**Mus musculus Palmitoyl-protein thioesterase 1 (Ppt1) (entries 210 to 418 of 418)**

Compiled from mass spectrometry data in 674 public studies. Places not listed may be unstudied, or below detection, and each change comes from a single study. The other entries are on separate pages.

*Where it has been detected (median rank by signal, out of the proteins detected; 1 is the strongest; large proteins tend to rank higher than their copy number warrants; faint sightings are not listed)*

B16-F10 cells; no. 3000 of 7400 (1 study)
peripheral nerve; no. 1900 of 2900 (1 study)
small intestine epithelium; no. 2300 of 4200 (2 studies)
kidney tubules; no. 2700 of 6100 (2 studies, 2700 to 2800)
podocytes; no. 2600 of 5500 (2 studies, 1600 to 3600)
lung fibroblasts; no. 3100 of 7100 (1 study)
muscle stem cells; no. 2800 of 5900 (2 studies)
mIMCD-3 cells; no. 2600 of 5100 (2 studies, 2400 to 2800)
NIH-3T3 cells; no. 2600 of 4900 (5 studies, 1900 to 4000)
mast cells; no. 3000 of 6600 (1 study)
lineage-negative bone marrow cells; no. 2400 of 4000 (1 study)
preMegE bone marrow progenitors; no. 2500 of 4200 (1 study)
alveolar type 2 cells; no. 2300 of 3700 (1 study)
naive CD8+ T cells; no. 2600 of 4700 (2 studies, 2400 to 2800)
retinal progenitor cells; no. 2600 of 4700 (1 study)
neocortex; no. 2800 of 5100 (1 study)
MEF cells; no. 2800 of 5100 (1 study)
quadriceps muscle; no. 2700 of 4700 (2 studies, 2600 to 2900)
skeletal muscle; no. 2500 of 3900 (4 studies, 850 to 4700)
hippocampal graft (Homo sapiens with Mus musculus); no. 3500 of 7600 (1 study)
preCFU-E bone marrow progenitors; no. 2700 of 4400 (1 study)
AML12 cells; no. 3100 of 5800 (2 studies, 2000 to 4100)
fetal liver HSPCs; no. 2500 of 3800 (1 study)
forearm bone; no. 3300 of 6400 (1 study)
bone marrow monocytes; no. 2700 of 4100 (1 study)
spermatogonia; no. 3600 of 7300 (1 study)
cortical neurons (Mus musculus with West Nile virus); no. 3000 of 4800 (1 study)
embryonic stem cells; no. 3200 of 5300 (16 studies, middle half 2900 to 3400)
paw skin; no. 3700 of 6900 (2 studies, 2600 to 4700)
oocytes; no. 3000 of 4700 (2 studies, 2000 to 4000)
LLC cells; no. 3300 of 5500 (1 study)
gastrocnemius muscle; no. 2900 of 4100 (3 studies, 1100 to 3100)
femur; no. 3600 of 6200 (1 study)
full-grown oocytes; no. 2900 of 4200 (1 study)
N9 microglia; no. 3600 of 6300 (1 study)
pancreatic epithelial cells; no. 3300 of 5400 (1 study)
pelvis; no. 3600 of 6100 (1 study)
gastruloids; no. 3100 of 4400 (1 study)
hepatoma cells; no. 4300 of 8600 (1 study)
cardiac outflow tract; no. 3700 of 6200 (1 study)
spinal cord neural stem cells; no. 3400 of 5400 (1 study)
colon (Mus musculus with Citrobacter rodentium); no. 3200 of 4700 (1 study)
BV-2 cells; no. 3700 of 6200 (3 studies, 1500 to 3900)
posterior presomitic mesoderm; no. 4100 of 7400 (1 study)
anterior presomitic mesoderm; no. 4200 of 7500 (1 study)
Neuro-2a cells; no. 4300 of 7200 (2 studies, 4000 to 4500)
small cell lung cancer cells; no. 3800 of 5700 (1 study)
somites; no. 4400 of 7500 (1 study)
CGR8 cells; no. 4100 of 6000 (1 study)
glomeruli; no. 5300 of 9700 (1 study)
MH22a cells; no. 4400 of 6300 (1 study)
B cells; no. 4800 of 7200 (2 studies, 4600 to 5000)
ML-1 cells; no. 4900 of 7000 (1 study)

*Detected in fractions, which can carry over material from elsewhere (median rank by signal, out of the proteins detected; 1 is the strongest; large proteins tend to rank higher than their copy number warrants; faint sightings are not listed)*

splenic dendritic cells, intracellular compartment; no. 72 of 1500 (1 study)
8661 pancreatic cancer cells, culture medium; no. 240 of 2600 (1 study)
brain endothelial cells, culture medium; no. 220 of 2000 (1 study)
9091 pancreatic cancer cells, culture medium; no. 310 of 2700 (1 study)
MH-S cells, extracellular vesicles; no. 440 of 4300 (1 study)
brain microvessels, microvascular fragments; no. 660 of 9100 (1 study)
MC38 cells, culture medium; no. 290 of 1800 (1 study)
MC3T3-E1 cells, matrix vesicles; no. 350 of 1600 (1 study)
liver, mitochondria; no. 400 of 1900 (4 studies, 250 to 780)
reprogrammed hepatocytes, culture medium; no. 420 of 1700 (1 study)
bone marrow-derived macrophages, phagosomes; no. 490 of 2100 (1 study)
RAW264.7 cells, phagosomes; no. 590 of 2800 (1 study)
brain, mitochondria; no. 610 of 2700 (2 studies, 550 to 670)
small intestinal epithelial cells, membranes; no. 940 of 6400 (1 study)
heart, membranes; no. 620 of 2700 (1 study)
hippocampus, synaptosomes; no. 920 of 5600 (2 studies, 730 to 1100)
cerebral cortex, synaptosomes; no. 1100 of 6400 (2 studies, 980 to 1200)
lung, extracellular vesicles; no. 700 of 2600 (1 study)
inferior colliculus, synaptosome-enriched P2 fraction; no. 980 of 4700 (1 study)
cortical cultures, culture medium; no. 720 of 2500 (1 study)
astrocytes, culture medium; no. 840 of 3400 (1 study)
bone marrow, membranes; no. 1300 of 8500 (1 study)
gonadal white adipocytes, culture medium; no. 1200 of 6900 (1 study)
cancer-associated fibroblasts, culture medium; no. 950 of 3400 (1 study)
striatum, synaptosomes; no. 1500 of 7800 (1 study)
mesothelial cells, membranes; no. 1300 of 6000 (1 study)
brain, extracellular vesicles; no. 1100 of 3700 (1 study)
cortical neuron soma, soma; no. 1400 of 5800 (1 study)
small intestinal epithelial cells, cytosol; no. 1300 of 4900 (1 study)
bone marrow, cytoplasm; no. 1800 of 7300 (1 study)
C2C12 cells, cytoplasm; no. 1800 of 6900 (1 study)
cerebral cortex, cytosol; no. 2000 of 8200 (1 study)
hippocampus, cytosol; no. 2000 of 7800 (1 study)
liver, cytoplasm; no. 1900 of 6600 (1 study)

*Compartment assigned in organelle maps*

lysosome; E14TG2a cells

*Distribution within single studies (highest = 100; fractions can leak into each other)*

mesangial cells 100, podocytes 55, glomerular endothelial cells 24
lung 100, thymus 36, spleen 24, kidney 10
microglia 100, cultured microglia 32, BV-2 cells 3
small intestine 100, gonadal adipose tissue 77, subcutaneous white adipose tissue 74, spleen 71, down to bone marrow 35
dorsal root ganglion 100, dorsal spinal cord 78, sciatic nerve 44, paw skin 19
fractions of 4T1 cells: motile vesicles 100, blebbisomes 17, 2800 g pellet 13, large extracellular vesicles 4, down to small extracellular vesicles 4

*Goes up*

high-fat diet vs regular chow diet, 6 months [aorta of Ldlr-deficient mice]: 6.2x (n=4)
quizartinib (24 h) vs untreated [mouse Ba/F3 cells expressing FLT3-ITD with the insertion in the juxtamembrane domain]: 1.9x (n=4)
leukemia with heterozygous mutant IL7R vs control pro/pre-B cells [sorted CD45-intermediate B220-intermediate IgM-negative pro- and pre-B cell precursors from bone marrow of mice]: 1.7x (n=3)
4 weeks vs 1 week of age [brain of C57BL/6J mice]: 1.7x (n=9)
10 months vs 1 month old, wild type [crude synaptic vesicle fraction from brains of mice]: 3.2x (n=3)
Zbed6 knockout vs wild type [C2C12 mouse myoblast cells]: 1.9x
insulin (10 nM, 6 h) vs untreated [conditioned serum-free medium of differentiated C2C12 myotubes]: 1.7x (n=5)
pexidartinib (PLX3397) microglia depletion vs untreated control [cerebrospinal fluid of 3-month-old C57BL/6J mice]: 1.8x (n=9)
lysolecithin lesion at 7 dpi vs no injection [corpus callosum of mice]: 1.8x (n=4)
lysolecithin lesion at 14 dpi vs no injection [corpus callosum of mice]: 1.9x (n=5)
Usp30 knockout vs wild type, both restimulated with anti-CD3 for 4.5 h plus cycloheximide [in vitro activated cytotoxic T lymphocytes from mouse, maintained in IL-2]: 1.8x (n=4)
Dmxl1 and Dmxl2 double knockout vs control sgRNA [conditioned Opti-MEM medium (secretome) of doxycycline-induced Cas9 mouse embryonic fibroblasts]: 5.8x (n=5)
8 weeks high-fat diet vs 8 weeks regular chow [epididymal visceral white adipose tissue of mice]: 4.1x (n=5)
4 weeks high-fat diet then 4 weeks chow vs 8 weeks regular chow [epididymal visceral white adipose tissue of mice]: 3.9x (n=5)
50 nM rapamycin (40 h) vs DMSO in control cells [mouse EPP2 pancreatic cancer cells with doxycycline-induced Cas9]: 1.5x (n=5)
50 nM rapamycin (40 h) vs DMSO in Ctu1 knockout cells [mouse EPP2 pancreatic cancer cells with doxycycline-induced Cas9]: 1.6x (n=5)
50 nM rapamycin (40 h) vs DMSO in Elp3 knockout cells [mouse EPP2 pancreatic cancer cells with doxycycline-induced Cas9]: 1.5x (n=5)
18 months vs 10 weeks of age [frontal cortex of wild-type mice]: 1.7x (n=4)
96 h vs 0 h [mouse embryonic stem cell-derived gastruloids]: 1.6x (n=3)
120 h vs 0 h [mouse embryonic stem cell-derived gastruloids]: 1.5x (n=3)
48 h vs 0 h [mouse embryonic stem cell-derived gastruloids]: 1.8x (n=3)
72 h vs 0 h [mouse embryonic stem cell-derived gastruloids]: 2.9x (n=3)
medium from Atg7 knockout adipocytes vs medium from wild type adipocytes, both on high-fat diet [medium conditioned for 24 h by gonadal white adipose tissue adipocytes from high-fat-diet-fed mice]: 3x (n=4)
0.3 µM remdesivir plus 6 µM ivermectin vs infected DMSO control [mouse H2.35 liver epithelial cells]: 8.1x (n=3)
heterozygous Chchd10 mutant knock-in vs wild type [heart tissue of mice]: 1.5x (n=4)
day 4 neutrophils vs day 0 progenitors, control cells [neutrophils differentiated from mouse Hoxb8 cells for 4 days vs mouse Hoxb8 cell-derived progenitors, before differentiation]: 6.2x (n=3)
unilateral ureteral obstruction vs sham operation [kidney of adult mice]: 30x (n=5)
old (20 months) vs young (3 months) [left atrium of male C57BL/6J mice]: 2.3x (n=5)
old (20 months) vs young (3 months) [left ventricle of male C57BL/6J mice]: 1.6x (n=5)
AML1-ETO-driven vs MLL-AF9-driven leukemia [leukemia stem cell-enriched GFP+Kit+ bone marrow cells from mice transplanted with LSK cells transduced with an oncogene]: 2.7x (n=4)
high-fat diet vs regular chow diet, 6 months [liver of Ldlr-deficient mice]: 2.2x (n=6)
bleomycin-induced fibrosis at day 28 vs healthy day 0 [lung tissue of mice]: 1.8x (n=4)
bleomycin (21 days) vs PBS, in wild type [lung of adult C57BL/6J mice]: 1.3x (n=3)
IgE and IL-33 vs untreated [cultured primary mouse mast cells]: 1.6x (n=4)
IgE, IL-4 and IL-33 vs untreated [cultured primary mouse mast cells]: 1.7x (n=4)
4F mini-oocytes (day 21) vs in vivo fully grown oocytes [oocyte-like cells (mini-oocytes) induced in culture from mouse embryonic stem cells vs fully grown oocytes collected from ovaries of mice]: 5.6x (n=3)
8F mini-oocytes (day 21) vs in vivo fully grown oocytes [oocyte-like cells (mini-oocytes) induced in culture from mouse embryonic stem cells vs fully grown oocytes collected from ovaries of mice]: 3.3x (n=3)
24 h 2D culture of primary hepatocytes vs whole liver [primary hepatocytes isolated from liver of adult male C57BL/6NTac mice and 2D-cultured vs liver of adult male C57BL/6NTac mice]: 2x (n=8)
IFN-γ activation vs resting [phagosomes isolated from RAW264.7 mouse macrophages]: 3.7x (n=3)
old (20 months) vs young (3 months) [right atrium of male C57BL/6J mice]: 2.5x (n=5)
old (20 months) vs young (3 months) [right ventricle of male C57BL/6J mice]: 2.1x (n=5)
4 weeks vs 1 week of age [spleen of C57BL/6J mice]: 3.6x (n=10)
glutamatergic neuron-specific Fbxo7 knockout vs wild type [synaptic membrane fraction from striatum of mice]: 1.7x (n=3)
old (20 months) vs young (3 months) [ventricular septum of male C57BL/6J mice]: 2x (n=5)

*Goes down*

trametinib plus nintedanib (3 days) vs untreated [secreted proteins in concentrated culture supernatant of mouse 9091 pancreatic cancer cells]: 2.3x (n=3)
trametinib plus nintedanib (7 days) vs untreated [secreted proteins in concentrated culture supernatant of mouse 9091 pancreatic cancer cells]: 2x (n=3)
TLR9 ligand added vs none, in wild-type B cells stimulated with anti-IgM and anti-CD40 [splenic CD23+ B cells from mice, purified and stimulated in vitro]: 2.4x (n=4)
TLR9 ligand added vs none, in Rock1 knockout B cells stimulated with anti-IgM and anti-CD40 [splenic CD23+ B cells from mice, purified and stimulated in vitro]: 2.2x (n=4)
cold (6 °C) for 7 days vs thermoneutrality (30 °C) [crude mitochondrial fraction from brown adipose tissue of adult mice]: 1.8x (n=3)
CD3/CD28 activation for 24 h vs non-stimulated, empty vector [primary CD4+ T cells from mice transduced with an empty vector]: 2.3x (n=4)
CD3/CD28 activation for 48 h vs non-stimulated, empty vector [primary CD4+ T cells from mice transduced with an empty vector]: 2.1x (n=4)
late G1 (high phospho-Rb) vs G0/early G1 (low phospho-Rb) [activated OT-1 CD8 T cells expanded in culture from mouse lymph nodes, fixed and sorted by cell cycle phase]: 1.5x (n=3)
CD3/CD28 stimulation for 48 h vs not stimulated, Foxk1 knockout [CD8+ T cells from wild-type mice]: 2.2x (n=4)
DSS colitis day 10 vs healthy [decellularized extracellular matrix of colon from mice]: 2.3x (n=5)
TCR restimulation (4 h) vs unstimulated [cytotoxic CD8+ T cells (CTL) generated in culture from P14 TCR-transgenic mouse lymphocytes]: 4.1x (n=3)
treated vs untreated [distal colon of mice]: 1.7x (n=8)
24 h of epiblast-like cell induction vs untreated [mouse embryonic stem cells (E14TG2a) differentiated towards epiblast-like cells]: 2.1x (n=4)
48 h of epiblast-like cell induction vs untreated [mouse embryonic stem cells (E14TG2a) differentiated towards epiblast-like cells]: 3.7x (n=4)
72 h of epiblast-like cell induction vs untreated [mouse embryonic stem cells (E14TG2a) differentiated towards epiblast-like cells]: 3.1x (n=4)
serum/LIF steady state vs 2iL ground state [mouse E14Tg2a embryonic stem cells]: 1.6x (n=3)
2iL to serum/LIF for 7 days vs 2iL [mouse E14Tg2a embryonic stem cells]: 1.5x (n=3)
epiblast-like cells (48 h differentiation) vs naive embryonic stem cells, both wild type [epiblast-like cells differentiated for 48 h from mouse J1 embryonic stem cells vs naive mouse J1 embryonic stem cells cultured in 2i/LIF]: 5.3x (n=3)
Ssbp1 knockout vs control [ultrapure mitochondria isolated from hearts of 17-week-old mice]: 1.8x (n=5)
Taz knockout vs wild type, both on regular chow [heart of mice fed regular chow or nicotinamide riboside chow]: 1.8x (n=6)
LPS (24 h) vs untreated, in wild type cells [immortalized adult-derived mouse microglial (IMG) cells]: 1.6x (n=3)
LPS (24 h) vs untreated [immortalized mouse macrophages (wild type)]: 3x (n=3)
LPS (24 h) vs untreated, in MARCKS knockout cells [immortalized mouse macrophages with CRISPR MARCKS knockout]: 2.5x (n=3)
wild-type Citrobacter rodentium infection vs uninfected [intestinal epithelial cells isolated from the colon of mice]: 1.4x (n=2)
Mycobacterium tuberculosis infection (MOI 5, 24 h) vs uninfected [J774.2 mouse macrophage cells]: 2.4x (n=3)
Slc33a1 knockout with empty vector vs Slc33a1 cDNA add-back [Slc33a1 knockout KPK mouse lung cancer cells]: 1.5x (n=3)
Slc6a6 (TauT) knockout vs wild type [Lin-negative leukemia stem cells sorted from spleens of leukemic mice]: 2x (n=5)
DEN-induced tumor vs saline-treated liver [mitochondria isolated from liver of adult C3H/HeJ mice]: 2.1x (n=8)
HPRT1 DsiRNA lipid nanoparticles vs no lipid nanoparticles, LDLR knockout [liver of mice]: 2.1x (n=3)
low arginine vs normal arginine medium, both with DMSO [mouse MBEC4 brain microvascular endothelial cells]: 1.5x (n=3)
low arginine vs normal arginine medium, both with GCN2iB [mouse MBEC4 brain microvascular endothelial cells]: 1.7x (n=3)
Cln3Δex7/8 homozygous vs control, at 3 months of age [acutely isolated (CD11b MACS) microglia from mice]: 2x (n=5)
lean-mouse adipocyte EVs (SEC) vs vehicle [SILAC heavy-labelled mouse MIN6 insulinoma cells]: 1.5x (n=4)
lean-mouse adipocyte EVs (ultracentrifugation) vs vehicle [SILAC heavy-labelled mouse MIN6 insulinoma cells]: 1.6x (n=4)
CpG vs mock [MutuDC dendritic cell line from mouse]: 2.1x (n=3)
bafilomycin A1 vs mock [MutuDC dendritic cell line from mouse]: 2.8x (n=3)
postnatal day 10 vs day 5 [oocytes isolated from mouse ovaries]: 2.5x (n=6)
BB94 vs DMSO [conditioned medium of cultured pancreatic cancer cells derived from KPCP mouse tumors]: 1.9x (n=3)
siRNA knockdown vs negative control siRNA [cultured NG2-positive pericytes from mouse skin]: 2.1x (n=3)
hormone pellet (8 weeks) vs untreated [prostate tissue of mice]: 1.9x (n=7)
zygotene vs leptotene spermatocytes [sorted male germ cells from mouse testis]: 1.5x (n=3)
early pachytene vs zygotene spermatocytes [sorted male germ cells from mouse testis]: 1.6x (n=3)
early diplotene vs late pachytene spermatocytes [sorted male germ cells from mouse testis]: 2.2x (n=3)
high-fat diet vs control diet [subcutaneous white adipose tissue of adult male C57BL/6 mice]: 1.8x (n=6)
pathogenic Th2 (TSLP + anti-GITR) vs classical Th2 polarisation, in HDAC1 knockout cells [in vitro polarised CD4+ T cells from spleen and lymph nodes of mice]: 1.4x (n=4)

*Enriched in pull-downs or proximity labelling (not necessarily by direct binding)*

LysoTag lysosome IP vs mock IP, wild-type VPS35 [anti-HA pull-downs from immortalized mouse embryonic fibroblasts]: 30x (n=6)
LysoTag lysosome IP vs mock IP, VPS35 D620N [anti-HA pull-downs from immortalized mouse embryonic fibroblasts]: 37x (n=6)
LysoTag lysosome IP vs mock IP [anti-HA pull-downs from homozygous VPS35 D620N knock-in mouse embryonic fibroblasts]: 12x (n=6)
HRP-coated bead phagosome labeling vs BSA-coated bead (no HRP) control [phagosome lumen proximity-labeling pull-downs from immortalized mouse bone marrow-derived macrophages]: quantified only in HRP bead (n=3)
HRP-coated E. coli phagosome labeling vs unlabeled E. coli control [phagosome lumen proximity-labeling pull-downs from immortalized mouse bone marrow-derived macrophages]: quantified only in HRP E. coli (n=3)
LysoTag (L+) lysosome IP vs control (L-) IP [lysosome immunoprecipitates from liver of adult mice]: 160x (n=3)
TMEM192-3xHA anti-HA LysoIP vs untagged background, cells without human APOE [anti-HA lysosome immunoprecipitates from mouse Neuro-2a neuroblastoma cells]: 30x (n=3)
TMEM192-3xHA anti-HA LysoIP vs untagged background, cells expressing human APOE3 [anti-HA lysosome immunoprecipitates from mouse Neuro-2a neuroblastoma cells]: 56x (n=3)
TMEM192-3xHA anti-HA LysoIP vs untagged background, cells expressing human APOE4 [anti-HA lysosome immunoprecipitates from mouse Neuro-2a neuroblastoma cells]: 60x (n=3)

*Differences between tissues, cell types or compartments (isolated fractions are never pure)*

MoVes vs small EVs [extracellular vesicles from mouse 4T1 breast cancer cells]: 32x higher (n=3)
MoVes vs large EVs [extracellular vesicles from mouse 4T1 breast cancer cells]: 21x higher (n=3)
pericentric heterochromatin vs whole nuclei, brain [Mus musculus brain]: quantified only in brain nuclei (n=3)
isolated brain endothelial cells vs full brain tissue [Mus musculus]: 2.2x higher (n=4)
GFP-positive interneurons vs GFP-negative cells, both from sham mice [Mus musculus]: 5.3x lower (n=6)
GFP-positive interneurons vs GFP-negative cells, both sham [Mus musculus]: 1.6x lower (n=6)
dentate gyrus granule cells vs CA pyramidal cells [Mus musculus]: 1.6x lower (n=2)
kidney vs liver, ZT4 [Mus musculus nuclear extract]: 1.9x higher (n=3)
kidney vs liver, ZT10 [Mus musculus nuclear extract]: 1.6x lower (n=3)
lung vs kidney [Mus musculus]: 8.4x higher (n=3)
lung vs liver, ZT10 [Mus musculus nuclear extract]: 2.8x lower (n=3)
mesangial cells vs endothelial cells [Mus musculus]: 3.6x higher (n=5)
sorted mast cells vs total peritoneal exudate cells [Mus musculus]: 4.2x lower (n=6)
pDC vs cDC1 [Mus musculus]: 12x lower (n=4)
pDC vs cDC2 [Mus musculus]: 2.5x lower (n=4)
podocytes vs endothelial cells [Mus musculus]: 2.1x higher (n=5)
outer nuclear layer vs photoreceptor segments, in control mice [Mus musculus]: 2.2x higher (n=6)